# Water-soluble metabolites in benign human prostate tissue adjacent to prostate cancer (targeted LC-MRM, positive mode)

Frozen, pathologically verified benign prostate tissue taken next to prostate cancers was extracted with methanol, water and chloroform. The aqueous, protein-free fraction was run on a targeted HILIC triple-quadrupole panel of about 240 metabolites chosen for their roles in central metabolism. The cohort included African American and European American men, and cancer and benign samples were matched pairs from the same patients.

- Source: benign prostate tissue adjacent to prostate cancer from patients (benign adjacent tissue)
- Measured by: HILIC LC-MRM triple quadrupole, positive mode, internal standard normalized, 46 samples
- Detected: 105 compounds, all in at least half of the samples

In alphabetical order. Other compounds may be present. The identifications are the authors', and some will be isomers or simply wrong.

1-Methylnicotinamide; 1-Methyltryptophan; 2-Aminoheptanoic acid; 2-Aminooctanoic acid; 2-Hydroxypyridine; 2-Methylglutamic acid; 2-Methylglutaric acid; 3-Hydroxy-3-methylglutaryl-CoA; 3-Hydroxykynurenine; 3-Phosphoserine.
4-Acetamidobutanoic acid; 4-Aminobutyraldehyde; 4-Aminobutyric acid; 4-Hydroxybutyric acid or Choline; 4-Methyl-2-oxopentanoic acid; 5-Hydroxyindoleacetic acid; 5-Oxoproline; 7-Methylguanosine; Acetylcholine; Adenine.
ADP-ribose; AICAR; Alanine; AMP; Arginine or N-Acetylornithine; Argininosuccinic acid; Asparagine; Aspartyl-phenylalanine; cAMP; CAR 2:0.
CAR 4:0; CAR 5:0; CAR 7:0; CAR 8:0; Carnitine; Citrulline; CMP; Creatinine; Cystathionine; Cysteine.
Cystine; Cytosine; dCMP; Deoxycarnitine; dGMP; Dimethylarginine; Ergothioneine; Erythronolactone; Glucosamine; Glucosamine 1-phosphate.
Glutamic acid; Glutamine; Glutamyl-alanine; Glutathione; Gly-Leu; Glycine; Glycyl-glycine; GMP; Guanosine; Histamine.
Histidine; Homocysteine; Homoserine or Threonine; Hypoxanthine; Inositol 1-phosphate; Isoleucine; Kynurenic acid; Kynurenine; LPC 18:0; Lysine.
Malonyl-CoA; Methylhistidine; myo-Inositol; Myristic acid; Myristoleic acid; N,N-Dimethylglycine or Methylalanine; N-Acetylalanine; N-Acetylaspartylglutamic acid; N-Acetylglutamine; N-Acetyllysine.
N-Acetylmethionine; N-Carbamoylaspartic acid; NAD+; Nicotinamide; Nicotinamide ribotide; Nonadecanoic acid; Phenylalanine; Phenylalanyl-glutamic acid; Phosphocholine; Pipecolic acid.
Proline; Purine; Putrescine; S-Adenosylhomocysteine; S-Ribosyl-homocysteine; Serine; Spermidine; Succinyl-CoA; Thiamine; Tryptophan.
Tyrosine; UMP; Uracil; Urea; Valine.

This positive-mode panel covers amino acids and their acetylated forms, short- and medium-chain acylcarnitines, nucleotides, polyamines, kynurenine-pathway intermediates and methionine-cycle metabolites. Because the assay is targeted, the list reflects what was monitored and detected, not an untargeted survey. Benign tissue next to a tumour may carry field changes and is not the same as a healthy prostate.